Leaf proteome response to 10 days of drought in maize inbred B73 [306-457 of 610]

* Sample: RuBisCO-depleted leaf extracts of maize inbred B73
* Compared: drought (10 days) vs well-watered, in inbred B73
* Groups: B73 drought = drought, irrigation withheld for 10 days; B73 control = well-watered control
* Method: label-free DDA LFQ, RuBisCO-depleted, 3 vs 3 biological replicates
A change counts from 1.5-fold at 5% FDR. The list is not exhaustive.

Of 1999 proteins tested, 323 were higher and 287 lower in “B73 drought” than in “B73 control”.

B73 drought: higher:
ZEAMMB73_Zm00001d008432 (Putative acetyl-CoA acetyltransferase cytosolic 2) [A0A1D6FCW7]: 2.2×, 3/3 agree; LOC100192079 (GDSL esterase/lipase) [B4FB92]: 2.2×, 3/3 agree; LOC100277067 (2-oxoglutarate (2OG) and Fe(II)-dependent oxygenase superfamily protein) [B6TNK2]: 2.2×, 3/3 agree; ZEAMMB73_Zm00001d051392 (Glutathione peroxidase) [B4FRF0]: 2.2×, 3/3 agree; SODCC.1 (Superoxide dismutase [Cu-Zn] 2) [P11428]: 2.2×, 3/3 agree; B6THU9 (Peroxidase): 2.2×, 3/3 agree; ZEAMMB73_Zm00001d024245 (Glyoxylase1) [A0A1D6IYD6]: 2.1×, 3/3 agree; ZEAMMB73_Zm00001d029457 (Nucleoredoxin1) [A0A1D6K5D2]: 2.1×, 3/3 agree; OPR8 (12-oxo-phytodienoic acid reductase8) [Q49HD7]: 2.1×, 3/3 agree.
ZEAMMB73_Zm00001d002261 (Peroxisomal (S)-2-hydroxy-acid oxidase GLO1) [A0A1D6DYU7]: 2.1×, 3/3 agree; LOC100282109 (Stem 28 kDa glycoprotein) [B6T3P0]: 2.1×, 3/3 agree; B4FIV1 (2-oxoadipate dioxygenase/decarboxylase): 2.1×, 3/3 agree; LOC542172 (GTP-binding protein SAR1A) [B4FPT6]: 2.1×, 3/3 agree; mis1 (Putative aldehyde dehydrogenase MIS1) [Q8W0Q2]: 2.1×, 3/3 agree; C4IZH7 (Thioredoxin superfamily protein): 2.1×, 3/3 agree; LOX5 (Lipoxygenase) [A1XCI0]: 2.1×, 3/3 agree; ZEAMMB73_Zm00001d019034 (Thioredoxin) [B4FH44]: 2.1×, 3/3 agree; A0A1D6ICM3 (Glucan endo-1,3-beta-glucosidase 3): 2.1×, 3/3 agree.
LOC100279424 (GLABRA2 expression modulator) [B7ZY29]: 2.1×, 3/3 agree; LOC100275940 (Nucleic acid-binding OB-fold-like protein) [B6T1R4]: 2.1×, 3/3 agree; LOC103641407 (Putative WD40-like beta propeller repeat family protein) [K7UGU4]: 2×, 3/3 agree; LOC100280377 (LysM domain-containing GPI-anchored protein 2) [C0PNW8]: 2×, 3/3 agree; B4FLC0 (V-type proton ATPase subunit F): 2×, 3/3 agree; B4F9K0 (Late embryogenesis abundant protein group 2): 2×, 3/3 agree; SH-1 (Sucrose synthase 1) [P04712]: 2×, 3/3 agree; ZEAMMB73_Zm00001d038532 (Non-specific lipid transfer protein GPI-anchored 2) [C0P991]: 2×, 3/3 agree; A2T1W7 (Aldose reductase): 2×, 3/3 agree.
LOC100191540 (Glycine-rich protein) [B4F957]: 2×, 3/3 agree; LOC100282960 (Putative bifunctional inhibitor/LTP/seed storage protein family) [K7V7Y1]: 2×, 3/3 agree; ZEAMMB73_Zm00001d042783 (DUF538 family protein) [A0A1D6GK76]: 2×, 3/3 agree; ZEAMMB73_Zm00001d031556 (AIR12) [A0A1D6KJM7]: 2×, 3/3 agree; LOC542505 (Peroxidase) [A0A1D6LYW3]: 2×, 3/3 agree; A0A1D6L3U6 (Aluminum induced protein with YGL and LRDR motifs): 2×, 3/3 agree; LOC100273134 (14-3-3-like protein) [K7U5A5]: 2×, 3/3 agree; A0A1D6F6B1 (Aminopeptidase P1): 2×, 3/3 agree; ZEAMMB73_Zm00001d018529 (DUF6817 domain-containing protein) [C0PHK8]: 2×, 3/3 agree.
ZEAMMB73_Zm00001d042625 (Pectinesterase) [A0A1D6N5J4]: 2×, 3/3 agree; B6T9S6 (Retrotransposon protein SINE subclass): 2×, 3/3 agree; LOC100285826 (Protein YLS3) [C0PN00]: 2×, 3/3 agree; ZEAMMB73_Zm00001d018619 (Peroxidase) [A0A1D6HQQ8]: 2×, 3/3 agree; ZEAMMB73_Zm00001d012088 (Uncharacterized protein) [K7VA33]: 2×, 3/3 agree; ZEAMMB73_Zm00001d038652 (Thioredoxin) [B6SHW5]: 2×, 3/3 agree; LOC732754 (Cysteine proteinase inhibitor) [B6UGN8]: 2×, 3/3 agree; K7WHC8 (Blue fluorescent1): 2×, 3/3 agree; B4G031 (Ascorbate peroxidase2): 2×, 3/3 agree.
ZEAMMB73_Zm00001d008573 (Calmodulin protein 2, touch-induced) [K7UU06]: 1.9×, 3/3 agree; A0A1D6IKK3 (PLASMODESMATA CALLOSE-BINDING PROTEIN 5): 1.9×, 3/3 agree; LOC100273297 (Glutathione peroxidase) [Q6JAH6]: 1.9×, 3/3 agree; B6TB21 (Anamorsin homolog): 1.9×, 3/3 agree; ZEAMMB73_Zm00001d037018 (DUF538 family protein) [B4FMB1]: 1.9×, 3/3 agree; B6T828 (Grx_C4-glutaredoxin subgroup I): 1.9×, 3/3 agree; CCP2 (Cysteine proteinase 2) [Q10717]: 1.9×, 3/3 agree; ZEAMMB73_Zm00001d028428 (Calcium-binding EF-hand family protein) [A0A1D6JW43]: 1.9×, 3/3 agree; LOC100191877 (N-acetyl-gamma-glutamyl-phosphate reductase) [B4FAI1]: 1.9×, 3/3 agree.
LOC100274307 (4-coumarate--CoA ligase-like 5) [B4G058]: 1.9×, 3/3 agree; B4G0Q9 (Abscisic acid stress ripening2): 1.9×, 3/3 agree; LOC100285593 (Putative 6-phosphogluconolactonase 5 chloroplastic) [C4IZ45]: 1.9×, 3/3 agree; SODA.4/SODA.1/SODA.2 (Superoxide dismutase [Mn] 3.1, mitochondrial) [P09233]: 1.9×, 3/3 agree; LOC542734 (Glutathione transferase5) [A0A1D6L6U6]: 1.8×, 3/3 agree; ZEAMMB73_Zm00001d011125 (Putative USP family protein) [K7V2N6]: 1.8×, 3/3 agree; B4FRP4 (Endonuclease 2): 1.8×, 3/3 agree; LOC103634961 (Peptide-N4-(N-acetyl-beta-glucosaminyl)asparagine amidase A protein) [K7UZF0]: 1.8×, 3/3 agree; A0A1D6K4M8 (Non-specific lipid transfer protein-like 1): 1.8×, 3/3 agree.
LOX10 (Lipoxygenase) [Q06XS3]: 1.8×, 3/3 agree; LOC100383470 (Monocopper oxidase-like protein SKU5) [C0PG78]: 1.8×, 3/3 agree; A0A1D6PUL7 (Aconitate hydratase): 1.8×, 3/3 agree; B4FAE1 (Ras-related protein RABD2c): 1.8×, 3/3 agree; ZEAMMB73_Zm00001d007884 (MD-2-related lipid recognition domain-containing protein / ML domain-containing protein) [A0A1D6F9G8]: 1.8×, 3/3 agree; TIL-1 (Temperature-induced lipocalin-1) [Q38JE7]: 1.8×, 3/3 agree; ZEAMMB73_Zm00001d024913 (Pectin methylesterase inhibitor 1) [A0A1D6J2Q2]: 1.8×, 3/3 agree; ZEAMMB73_Zm00001d011487 (Isocitrate dehydrogenase) [K7V067]: 1.8×, 3/3 agree; LOC100283920 (3-hydroxyisobutyryl-CoA hydrolase-like protein 5) [B6TN48]: 1.8×, 3/3 agree.
P00056 (Cytochrome c): 1.8×, 3/3 agree; ZEAMMB73_Zm00001d044575 (Alpha/beta-Hydrolases superfamily protein) [A0A1D6NNV9]: 1.8×, 3/3 agree; CHIA (Endochitinase A) [P29022]: 1.8×, 3/3 agree; ZEAMMB73_Zm00001d016860 (Glutathione S-transferase Z1) [A0A1D6HAW8]: 1.8×, 3/3 agree.

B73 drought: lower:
rpl16 (Large ribosomal subunit protein uL16c) [P08528]: 2.2×, 3/3 agree; ZEAMMB73_Zm00001d052809 (Heat shock protein 90-5 chloroplastic) [A0A1D6QK75]: 2.2×, 3/3 agree; L-FNRI (Ferredoxin--NADP reductase, chloroplastic) [Q9SLP6]: 2.2×, 3/3 agree; B6T4J1 (50S ribosomal protein L6 chloroplastic): 2.2×, 3/3 agree; P30792 (2,3-bisphosphoglycerate-independent phosphoglycerate mutase): 2.2×, 3/3 agree; ZEAMMB73_Zm00001d025571 (DUF4057 domain-containing protein) [B4G1F8]: 2.2×, 3/3 agree; A0A1D6HFD3 (Tripeptidyl-peptidase 2): 2.2×, 3/3 agree; LES22 (Uroporphyrinogen decarboxylase, chloroplastic) [O81220]: 2.1×, 3/3 agree; rps2 (Small ribosomal subunit protein uS2c) [P16037]: 2.1×, 3/3 agree; B6SNW4 (Glutamine amidotransferase subunit pdxT): 2.1×, 3/3 agree; ZEAMMB73_Zm00001d047789 (ATP synthase B chain) [K7VN08]: 2.1×, 3/3 agree; A0A1X7YIM9 (Uncharacterized protein): 2.1×, 3/3 agree; ZEAMMB73_Zm00001d044099 (Carbonic anhydrase1) [A0A096RZN2]: 2.1×, 3/3 agree; LOC100281366 (Violaxanthin de-epoxidase1) [B6SUQ7]: 2.1×, 3/3 agree; ZEAMMB73_Zm00001d018810 (Glycolate oxidase1) [A0A1D6HSJ1]: 2.1×, 3/3 agree; LOC100280533 (PVR3-like protein) [B6SHR9]: 2.1×, 3/3 agree; LOC100193006 (Acyl carrier protein) [B4FDG2]: 2.1×, 3/3 agree; LOC541946 (Glycine cleavage system P protein) [K7TIN2]: 2×, 3/3 agree; B4FZF7 (UDP-N-acetylglucosamine diphosphorylase 2): 2×, 3/3 agree; ZEAMMB73_Zm00001d044666 (SMAD/FHA domain-containing protein) [A0A1D6NQK6]: 2×, 3/3 agree; LOC103639292 (Heterogeneous nuclear ribonucleoprotein 1) [A0A1D6KD20]: 2×, 3/3 agree; LOC100279332 (Aminomethyltransferase) [B6TQ06]: 2×, 3/3 agree.
ZEAMMB73_Zm00001d042044 (Cell division protein FtsY homolog chloroplastic) [A0A1D6N0Q6]: 2×, 3/3 agree; TUBA2/TUBA1 (Tubulin alpha-2 chain) [P14641]: 2×, 3/3 agree; LOC100284899 (Multiple organellar RNA editing factor 9 chloroplastic) [C0P4F3]: 2×, 3/3 agree; glp1 (Germin-like protein1) [Q6TM44]: 2×, 3/3 agree; LOC100283778 (Glycine-rich RNA-binding protein 2) [B6SIF0]: 2×, 3/3 agree; LOC100191739 (Enzyme of the cupin superfamily) [B4F9Z6]: 2×, 3/3 agree; ZEAMMB73_Zm00001d049187 (6-phosphogluconate dehydrogenase, decarboxylating) [K7TVZ1]: 2×, 3/3 agree; ndhJ (NAD(P)H-quinone oxidoreductase subunit J, chloroplastic) [P19124]: 2×, 3/3 agree; A0A1D6JQB9 (Os03g0176600-like protein): 2×, 3/3 agree; C0P5B0 (Asparaginyl-tRNA synthetase, cytoplasmic 3): 2×, 3/3 agree; B4FBJ4 (DUF4057 domain-containing protein): 2×, 3/3 agree; TIF5A (Eukaryotic translation initiation factor 5A) [P80639]: 2×, 3/3 agree; B6TQ08 (Actin-1): 2×, 3/3 agree; rps12-A (Small ribosomal subunit protein uS12cz/uS12cy) [P12340]: 2×, 2/2 agree; ZEAMMB73_Zm00001d009774 (Nucleoside diphosphate kinase) [C0PBY7]: 2×, 3/3 agree; LOC100281514 (Carboxypeptidase) [C0P7P2]: 2×, 3/3 agree; A0A1D6N0J3 (Thioredoxin Y1 chloroplastic): 2×, 3/3 agree; ZEAMMB73_Zm00001d007757 (DEAD-box ATP-dependent RNA helicase 52) [A0A1D6F8K6]: 1.9×, 3/3 agree; LOC100276340 (NAD(P)H-quinone oxidoreductase subunit S chloroplastic) [B6T927]: 1.9×, 3/3 agree; HMGIY2 (HMG-Y-related protein A) [Q9FYS5]: 1.9×, 3/3 agree; LOC100277183 (AT5g02160-like protein) [B6TQK0]: 1.9×, 3/3 agree; LOC103632122 (Chloroplast stem-loop binding protein of 41 kDa a chloroplastic) [A0A1R3QF47]: 1.9×, 3/3 agree.
LOC100283907 (Ribosomal protein) [A0A1D6M323]: 1.9×, 3/3 agree; LOC100281329 (50S ribosomal protein L5) [B6SST7]: 1.9×, 2/2 agree; ZEAMMB73_Zm00001d022546 (EF-hand domain-containing protein) [A0A1D6INZ6]: 1.9×, 3/3 agree; ZEAMMB73_Zm00001d029809 (DUF3783 domain protein) [A0A1D6K7W1]: 1.9×, 3/3 agree; ZEAMMB73_Zm00001d020108 (Glucose-6-phosphate 1-epimerase) [B8A1H0]: 1.9×, 3/3 agree; A0A1D6F5N8 (Haloacid dehalogenase-like hydrolase domain-containing protein): 1.9×, 3/3 agree; A0A1D6IXG3 (Argininosuccinate synthase chloroplastic): 1.9×, 3/3 agree; ZEAMMB73_Zm00001d045451 (Transketolase, chloroplastic) [Q7SIC9]: 1.9×, 3/3 agree; LOC100170238 (Indole-3-glycerol phosphate lyase) [B6TI69]: 1.9×, 3/3 agree; ZEAMMB73_Zm00001d018069 (ATP synthase chloroplast subunit1) [A0A1D6HKL3]: 1.9×, 3/3 agree; A0A1D6HSP3 (Uncharacterized protein): 1.9×, 3/3 agree; C0P4T5 (Aspartate--tRNA ligase 2 cytoplasmic): 1.9×, 3/3 agree; ZEAMMB73_Zm00001d018779 (Oxygen-evolving enhancer protein 2-1 chloroplastic) [A0A1D6HS38]: 1.9×, 3/3 agree; ZEAMMB73_Zm00001d038606 (DUF1995 domain-containing protein) [B6SZF2]: 1.9×, 3/3 agree; LOC100282980 (Plastid-specific 30S ribosomal protein 2) [B6TDF7]: 1.9×, 3/3 agree; TRM1 (Thioredoxin M-type, chloroplastic) [Q41864]: 1.9×, 3/3 agree; ZEAMMB73_Zm00001d018936 (Putative ribose-5-phosphate isomerase 3 chloroplastic) [A0A1D6HTG4]: 1.9×, 3/3 agree; rpl14 (Large ribosomal subunit protein uL14c) [P08529]: 1.9×, 3/3 agree; A0A1D6E0M6 (Pectin acetylesterase): 1.9×, 3/3 agree; C0PK04 (Soluble inorganic pyrophosphatase 2): 1.9×, 3/3 agree; PSA3 (Photosystem I assembly factor PSA3, chloroplastic) [B4FSG1]: 1.9×, 2/2 agree; LOC100275243 (Uncharacterized protein) [B6SQD9]: 1.8×, 3/3 agree.
LOC100285831 (Cortical cell-delineating protein) [B6UAC7]: 1.8×, 3/3 agree; LOC100191222 (Triosephosphate isomerase) [B4FTJ0]: 1.8×, 3/3 agree; LOC100381586 (NAD(P)-binding Rossmann-fold superfamily protein) [C0HH81]: 1.8×, 3/3 agree; ZEAMMB73_Zm00001d014919 (Glycerate dehydrogenase HPR peroxisomal) [A0A1D6GXQ7]: 1.8×, 3/3 agree; LOC100191713 (Uncharacterized protein) [B4F9W1]: 1.8×, 3/3 agree; LOC100272657 (At4g15545-like C-terminal domain-containing protein) [B4FPT5]: 1.8×, 3/3 agree; ycf54 (Ycf54-like protein) [B4FED9]: 1.8×, 3/3 agree; B6TQL6 (Nascent polypeptide-associated complex alpha subunit-like protein): 1.8×, 2/2 agree; B6TNV8 (Shikimate kinase family protein): 1.8×, 3/3 agree; ndhH (NAD(P)H-quinone oxidoreductase subunit H, chloroplastic) [P25709]: 1.8×, 3/3 agree.